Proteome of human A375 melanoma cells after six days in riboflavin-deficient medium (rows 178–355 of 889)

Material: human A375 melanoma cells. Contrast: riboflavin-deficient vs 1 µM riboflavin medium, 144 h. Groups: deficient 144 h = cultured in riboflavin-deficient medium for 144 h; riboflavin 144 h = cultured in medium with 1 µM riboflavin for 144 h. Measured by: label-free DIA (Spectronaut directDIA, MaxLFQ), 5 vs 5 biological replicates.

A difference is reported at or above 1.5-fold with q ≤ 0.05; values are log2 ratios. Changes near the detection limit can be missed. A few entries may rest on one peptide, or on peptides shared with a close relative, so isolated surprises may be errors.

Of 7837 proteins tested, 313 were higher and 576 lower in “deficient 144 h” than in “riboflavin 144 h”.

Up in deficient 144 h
NT5C3A – Cytosolic 5'-nucleotidase 3A: +1.2, q=3e-06
PHIP – PH-interacting protein: +1.2, q=0.01
KDM4B – Lysine-specific demethylase 4B: +1.2, q=4e-06
H3-7 – Histone H3-7: +1.2, q=5e-07
CROT – Peroxisomal carnitine O-octanoyltransferase: +1.2, q=2e-05
DUSP4 – Dual specificity protein phosphatase 4: +1.1, q=2e-06
CYFIP2 – Cytoplasmic FMR1-interacting protein 2: +1.1, q=7e-07
EPHX1 – Epoxide hydrolase 1: +1.1, q=4e-08
DNAJB2 – DnaJ homolog subfamily B member 2: +1.1, q=2e-06
TFPI2 – Tissue factor pathway inhibitor 2: +1.1, q=0.005
ITPRIPL2 – Inositol 1,4,5-trisphosphate receptor-interacting protein-like 2: +1.1, q=0.003
SESN2 – Sestrin-2: +1.1, q=2e-06
HMGA2 – High mobility group protein HMGI-C: +1.1, q=3e-05
MOB3C – MOB kinase activator 3C: +1.1, q=0.0007
TOR3A – Torsin-3A: +1.1, q=4e-06
RACK1 – Small ribosomal subunit protein RACK1: +1.1, q=0.0001
RPS10 – Small ribosomal subunit protein eS10: +1.1, q=0.001
MACROH2A2 – Core histone macro-H2A.2: +1.1, q=0.0008
WNT5A – Protein Wnt-5a: +1.1, q=0.02
MAFK – Transcription factor MafK: +1.1, q=0.003
KCNN4 – Intermediate conductance calcium-activated potassium channel protein 4: +1.1, q=1e-05
RRP8 – Ribosomal RNA-processing protein 8: +1.1, q=0.006
G6PD – Glucose-6-phosphate 1-dehydrogenase: +1.1, q=1e-07
DEGS1 – Sphingolipid delta(4)-desaturase DES1: +1.1, q=0.0001
MDM2 – E3 ubiquitin-protein ligase Mdm2: +1.1, q=0.002
MGST1 – Microsomal glutathione S-transferase 1: +1.1, q=5e-07
TMBIM1 – Protein lifeguard 3: +1.0, q=0.004
ACOX1 – Peroxisomal acyl-coenzyme A oxidase 1: +1.0, q=2e-08
SLC30A1 – Proton-coupled zinc antiporter SLC30A1: +1.0, q=4e-08
NCBP2AS2 – Protein NCBP2AS2: +1.0, q=4e-07
RPS19 – Small ribosomal subunit protein eS19: +1.0, q=0.007
DHDDS – Dehydrodolichyl diphosphate synthase complex subunit DHDDS: +1.0, q=0.004
KHDRBS3 – KH domain-containing, RNA-binding, signal transduction-associated protein 3: +1.0, q=0.004
XPC – DNA repair protein complementing XP-C cells: +1.0, q=3e-06
SLC2A1 – Solute carrier family 2, facilitated glucose transporter member 1: +1.0, q=4e-08
SLC25A28 – Mitoferrin-2: +1.0, q=0.01
SUPT16H – FACT complex subunit SPT16: +1.0, q=8e-05
PLIN2 – Perilipin-2: +1.0, q=4e-05
FERMT1 – Fermitin family homolog 1: +1.0, q=6e-07
ABCC2 – ATP-binding cassette sub-family C member 2: +1.0, q=2e-05
APOBEC3C – DNA dC->dU-editing enzyme APOBEC-3C: +1.0, q=2e-05
PGPEP1 – Pyroglutamyl-peptidase 1: +1.0, q=2e-05
NPM1 – Nucleophosmin: +1.0, q=0.0002
RBM12B – RNA-binding protein 12B: +1.0, q=0.0005
PRAG1 – Inactive tyrosine-protein kinase PRAG1: +1.0, q=7e-05
FADS3 – Fatty acid desaturase 3: +1.0, q=7e-06
TOP2B – DNA topoisomerase 2-beta: +1.0, q=0.0006
SLC3A2 – Amino acid transporter heavy chain SLC3A2: +1.0, q=0.002
RPS21 – Small ribosomal subunit protein eS21: +1.0, q=0.0009
ISCA1 – Iron-sulfur cluster assembly 1 homolog, mitochondrial: +1.0, q=7e-06
YTHDF1 – YTH domain-containing family protein 1: +1.0, q=0.01
IREB2 – Iron-responsive element-binding protein 2: +0.9, q=7e-05
ATAD1 – Outer mitochondrial transmembrane helix translocase: +0.9, q=4e-08
MAST4 – Microtubule-associated serine/threonine-protein kinase 4: +0.9, q=4e-05
RPS3 – Small ribosomal subunit protein uS3: +0.9, q=0.0006
SLC7A5 – Large neutral amino acids transporter small subunit 1: +0.9, q=9e-06
DNAJC30 – DnaJ homolog subfamily C member 30, mitochondrial: +0.9, q=2e-06
PPAN – Suppressor of SWI4 1 homolog: +0.9, q=0.001
CES2 – Cocaine esterase: +0.9, q=2e-05
GSR – Glutathione reductase, mitochondrial: +0.9, q=6e-06
LGALS8 – Galectin-8: +0.9, q=0.0001
ME1 – NADP-dependent malic enzyme: +0.9, q=6e-07
FUNDC1 – FUN14 domain-containing protein 1: +0.9, q=0.02
PRKRA – Interferon-inducible double-stranded RNA-dependent protein kinase activator A: +0.9, q=0.04
RBM47 – RNA-binding protein 47: +0.9, q=2e-06
RPS29 – Small ribosomal subunit protein uS14: +0.9, q=0.01
GLS – Glutaminase kidney isoform, mitochondrial: +0.9, q=1e-05
RPS27L – Ribosomal protein eS27-like: +0.9, q=5e-05
PARP1 – Poly [ADP-ribose] polymerase 1: +0.9, q=0.0009
PEDS1 – Plasmanylethanolamine desaturase 1: +0.9, q=9e-07
GDE1 – Glycerophosphodiester phosphodiesterase 1: +0.9, q=2e-06
SMIM11 – Small integral membrane protein 11: +0.9, q=0.006
CISD1 – CDGSH iron-sulfur domain-containing protein 1: +0.9, q=0.0002
CBX5 – Chromobox protein homolog 5: +0.9, q=0.002
BCAP31 – B-cell receptor-associated protein 31: +0.9, q=1e-05
FOSL2 – Fos-related antigen 2: +0.9, q=0.0005
DUSP14 – Dual specificity protein phosphatase 14: +0.9, q=0.002
GCLC – Glutamate--cysteine ligase catalytic subunit: +0.9, q=8e-07
RPLP1 – Large ribosomal subunit protein P1: +0.9, q=0.009
DMAC1 – Distal membrane-arm assembly complex protein 1: +0.9, q=0.004
RHOF – Rho-related GTP-binding protein RhoF: +0.9, q=0.004
SSRP1 – FACT complex subunit SSRP1: +0.9, q=4e-05
DNAJB5 – DnaJ homolog subfamily B member 5: +0.9, q=0.0005
L3HYPDH – Trans-3-hydroxy-L-proline dehydratase: +0.8, q=6e-07
PIGL – N-acetylglucosaminyl-phosphatidylinositol de-N-acetylase: +0.8, q=0.004
FUNDC2 – FUN14 domain-containing protein 2: +0.8, q=1e-06
ZNF280C – Zinc finger protein 280C: +0.8, q=0.0001
TAGLN3 – Transgelin-3: +0.8, q=0.02
LDAH – Lipid droplet-associated hydrolase: +0.8, q=1e-05

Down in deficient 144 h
ACADM – Medium-chain specific acyl-CoA dehydrogenase, mitochondrial: -1.7, q=6e-09
TMEM51 – Transmembrane protein 51: -1.7, q=0.0006
GLUL – Glutamine synthetase: -1.7, q=2e-06
NUF2 – Kinetochore protein Nuf2: -1.6, q=7e-05
GFER – FAD-linked sulfhydryl oxidase ALR: -1.6, q=9e-06
CMC2 – COX assembly mitochondrial protein 2 homolog: -1.6, q=4e-07
AIFM1 – Apoptosis-inducing factor 1, mitochondrial: -1.6, q=5e-09
POLR3G – DNA-directed RNA polymerase III subunit RPC7: -1.6, q=1e-05
PHLDA2 – Pleckstrin homology-like domain family A member 2: -1.6, q=4e-07
INCENP – Inner centromere protein: -1.6, q=6e-05
PRC1 – Protein regulator of cytokinesis 1: -1.6, q=4e-06
FTL – Ferritin light chain: -1.6, q=2e-07
SRPX – Sushi repeat-containing protein SRPX: -1.6, q=0.009
LAMA5 – Laminin subunit alpha-5: -1.6, q=5e-07
CYB5R1 – NADH-cytochrome b5 reductase 1: -1.6, q=4e-08
ENSEMBL:ENSBTAP00000007350 – taurus) similar to Complement C4-A precursor: -1.6, q=2e-07
PXDN – Peroxidasin homolog: -1.6, q=1e-05
GMNN – Geminin: -1.5, q=1e-05
SCARB1 – Scavenger receptor class B member 1: -1.5, q=4e-06
HMGCS1 – Hydroxymethylglutaryl-CoA synthase, cytoplasmic: -1.5, q=3e-06
IVNS1ABP – Influenza virus NS1A-binding protein: -1.5, q=1e-06
MKI67 – Proliferation marker protein Ki-67: -1.5, q=1e-07
FASN – Fatty acid synthase: -1.5, q=1e-08
TIMM10B – Mitochondrial import inner membrane translocase subunit Tim10 B: -1.5, q=0.002
ANLN – Anillin: -1.5, q=6e-09
MYL9 – Myosin regulatory light polypeptide 9: -1.5, q=0.002
HELLS – Lymphoid-specific helicase: -1.5, q=2e-07
NDUFV2 – NADH dehydrogenase [ubiquinone] flavoprotein 2, mitochondrial: -1.5, q=3e-05
UBE2T – Ubiquitin-conjugating enzyme E2 T: -1.5, q=2e-06
TFAP4 – Transcription factor AP-4: -1.5, q=0.0003
FST – Follistatin: -1.5, q=5e-06
KIFC1 – Kinesin-like protein KIFC1: -1.4, q=4e-07
CDKN1C – Cyclin-dependent kinase inhibitor 1C: -1.4, q=0.001
SOX2 – Transcription factor SOX-2: -1.4, q=0.001
AGPS – Alkyldihydroxyacetonephosphate synthase, peroxisomal: -1.4, q=4e-08
UHRF1 – E3 ubiquitin-protein ligase UHRF1: -1.4, q=5e-07
R3HDM4 – R3H domain-containing protein 4: -1.4, q=3e-05
DENND5B – DENN domain-containing protein 5B: -1.4, q=0.01
FCRLA – Fc receptor-like A: -1.4, q=1e-07
LRRC28 – Leucine-rich repeat-containing protein 28: -1.4, q=0.02
COA7 – Cytochrome c oxidase assembly factor 7: -1.4, q=2e-06
LDLR – Low-density lipoprotein receptor: -1.4, q=4e-06
LHX1/LHX5 – LIM/homeobox protein Lhx1: -1.4, q=0.005
ERCC2 – General transcription and DNA repair factor IIH helicase subunit XPD: -1.4, q=8e-08
ERO1B – ERO1-like protein beta: -1.4, q=3e-08
CKAP2 – Cytoskeleton-associated protein 2: -1.4, q=2e-06
AGMO – Alkylglycerol monooxygenase: -1.4, q=2e-06
OBI1 – ORC ubiquitin ligase 1: -1.4, q=0.002
PRIM2 – DNA primase large subunit: -1.4, q=2e-07
SGK3 – Serine/threonine-protein kinase Sgk3: -1.4, q=0.003
DLGAP5 – Disks large-associated protein 5: -1.4, q=1e-05
POLR3F – DNA-directed RNA polymerase III subunit RPC6: -1.3, q=4e-08
CNTNAP1 – Contactin-associated protein 1: -1.3, q=2e-07
TNC – Tenascin: -1.3, q=4e-08
ETFDH – Electron transfer flavoprotein-ubiquinone oxidoreductase, mitochondrial: -1.3, q=1e-05
RPL22L1 – Ribosomal protein eL22-like: -1.3, q=9e-07
RAD51AP1 – RAD51-associated protein 1: -1.3, q=0.0001
KPNA2 – Importin subunit alpha-1: -1.3, q=5e-07
CENPF – Centromere protein F: -1.3, q=9e-05
MMADHC – Cobalamin trafficking protein CblD: -1.3, q=0.0001
CIT – Citron Rho-interacting kinase: -1.3, q=8e-07
LZTS1 – Leucine zipper putative tumor suppressor 1: -1.3, q=6e-05
VGF – Neurosecretory protein VGF: -1.3, q=0.0003
RACGAP1 – Rac GTPase-activating protein 1: -1.3, q=2e-06
RBIS – Ribosomal biogenesis factor: -1.3, q=3e-06
KIF2C – Kinesin-like protein KIF2C: -1.3, q=2e-07
MLLT11 – Protein AF1q: -1.3, q=2e-05
ELP2 – Elongator complex protein 2: -1.3, q=8e-08
TTK – Dual specificity protein kinase TTK: -1.3, q=4e-06
COX6A1 – Cytochrome c oxidase subunit 6A1, mitochondrial: -1.3, q=4e-05
ANKH – Mineralization regulator ANKH: -1.3, q=2e-06
MTHFR – Methylenetetrahydrofolate reductase (NADPH): -1.3, q=0.004
DPH1 – 2-(3-amino-3-carboxypropyl)histidine synthase subunit 1: -1.2, q=5e-09
IL6ST – Interleukin-6 receptor subunit beta: -1.2, q=0.0003
AKAP12 – A-kinase anchor protein 12: -1.2, q=1e-06
KIF22 – Kinesin-like protein KIF22: -1.2, q=2e-06
SLFN11 – Schlafen family member 11: -1.2, q=1e-06
ERO1A – ERO1-like protein alpha: -1.2, q=5e-06
DEPTOR – DEP domain-containing mTOR-interacting protein: -1.2, q=0.02
ACACA – Acetyl-CoA carboxylase 1: -1.2, q=5e-09
SPC24 – Kinetochore protein Spc24: -1.2, q=0.002
CYP27B1 – 25-hydroxyvitamin D-1 alpha hydroxylase, mitochondrial: -1.2, q=3e-07
LAMC1 – Laminin subunit gamma-1: -1.2, q=4e-06
POU3F2 – POU domain, class 3, transcription factor 2: -1.2, q=0.0009
FBXO9 – F-box only protein 9: -1.2, q=0.006
SPAG5 – Sperm-associated antigen 5: -1.2, q=3e-05
HSPB1 – Heat shock protein beta-1: -1.2, q=2e-05
CCDC102A – Coiled-coil domain-containing protein 102A: -1.2, q=0.0009
PRIM1 – DNA primase small subunit: -1.2, q=6e-08